Nesprin-2 (SYNE2) in Bos taurus [F1MF78]

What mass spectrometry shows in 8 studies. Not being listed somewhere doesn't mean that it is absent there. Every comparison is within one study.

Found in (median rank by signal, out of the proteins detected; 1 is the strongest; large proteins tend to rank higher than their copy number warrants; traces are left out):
• testis  rank 140 of 4400 (1 study)
• rumen epithelium  rank 230 of 3000 (1 study)
• arcuate nucleus  rank 360 of 4300 (1 study)
• anterior pituitary  rank 760 of 3800 (1 study)
• cumulus cells  rank 640 of 2100 (1 study)
• kidney  rank 1200 of 5200 (1 study)
• submandibular gland  rank 1900 of 3100 (1 study)
• granulosa cells  rank 2700 of 4100 (1 study)